Trypanosoma brucei glutamyl-tRNA synthetase, putative (Tb927.6.4590)

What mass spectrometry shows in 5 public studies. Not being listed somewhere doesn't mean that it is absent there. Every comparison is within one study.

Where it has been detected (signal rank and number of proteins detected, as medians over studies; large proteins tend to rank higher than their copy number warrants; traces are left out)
- bloodstream form — rank 320 of 3900 (1 study)
- cultured cells — rank 540 of 3700 (4 studies, 220 to 620)

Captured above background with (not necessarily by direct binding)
- streptavidin pull-downs from Trypanosoma brucei bloodstream forms; CARP3-BirA* proximity labelling vs control: 2.9-fold (n=3)